== Bos taurus GALT – Galactose-1-phosphate uridylyltransferase ==

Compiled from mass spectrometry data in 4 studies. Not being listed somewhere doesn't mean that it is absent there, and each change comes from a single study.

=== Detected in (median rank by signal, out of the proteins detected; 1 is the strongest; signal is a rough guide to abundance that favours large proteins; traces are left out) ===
* kidney  #2200 of 5200 (1 study)
* sperm  #1700 of 2500 (1 study)
* MDBK cells  #2100 of 3100 (1 study)
* MDBK cells (Bos taurus with Caprine alphaherpesvirus 1)  #2200 of 3100 (1 study)

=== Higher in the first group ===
* primary bovine myoblast lines derived from skeletal muscle and expanded in culture | conventional differentiation medium vs undifferentiated myoblasts in myoblast medium | 1.6× (n=2)